## Pseudomonas aeruginosa PA14_43130 – Putative aminotransferase [A0A0H2Z927]

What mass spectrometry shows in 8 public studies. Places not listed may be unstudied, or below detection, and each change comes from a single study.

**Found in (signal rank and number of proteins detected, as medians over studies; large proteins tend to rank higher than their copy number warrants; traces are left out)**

pellicle biofilm | no. 670 of 1800 (1 study)
cultured cells | no. 1300 of 2600 (7 studies, 1100 to 3000)

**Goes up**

nutrient-replete growth vs 48 h nitrogen starvation [Pseudomonas aeruginosa UCBPP-PA14 cells in MOPS minimal medium]: 12x (n=4)
3 h vs 1 h of growth [Pseudomonas aeruginosa PA14 liquid cultures]: 3x (n=4)

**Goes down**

24 h carbon starvation (after nitrogen starvation) vs 48 h nitrogen starvation [Pseudomonas aeruginosa UCBPP-PA14 cells in MOPS minimal medium]: 1.7x (n=4)